**Lims2 LIM and senescent cell antigen-like-containing domain protein, Rattus norvegicus**

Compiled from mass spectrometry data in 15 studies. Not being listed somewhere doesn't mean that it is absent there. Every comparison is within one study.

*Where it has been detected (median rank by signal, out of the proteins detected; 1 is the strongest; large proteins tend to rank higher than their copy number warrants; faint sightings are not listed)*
* colon [no. 730 of 1800 (1 study)]
* lung [no. 2100 of 7600 (2 studies, 1800 to 2400)]
* liver [no. 1900 of 4100 (2 studies, 1600 to 2200)]
* heart [no. 2200 of 4500 (4 studies, 2000 to 3000)]
* cardiomyocytes [no. 2500 of 5500 (1 study)]
* bone marrow mesenchymal stromal cells [no. 3000 of 7300 (1 study)]
* NR8383 cells [no. 2900 of 6000 (1 study)]
* glomerulus [no. 3200 of 6200 (1 study)]

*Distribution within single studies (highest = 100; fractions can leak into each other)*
* lung 100, kidney 32, testis 7

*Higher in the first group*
* morphine (10 mg/kg daily, 10 days) vs saline control, in liver microsomal fraction of adult male Wistar rats: 1.7-fold (n=3)

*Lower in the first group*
* Tbx18 transduction vs GFP transduction, in neonatal rat ventricular myocytes in culture: 1.8-fold (n=5)
* iE-DAP with CDX vs iE-DAP alone, in rat alveolar macrophage NR8383 cells: 2.2-fold (n=4)

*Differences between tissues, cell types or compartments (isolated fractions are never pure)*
* tubules vs glomeruli, after ex vivo perifusion, in Rattus norvegicus: 3.8-fold lower (n=3)
* lung vs kidney, in Rattus norvegicus: 2.9-fold higher (n=4)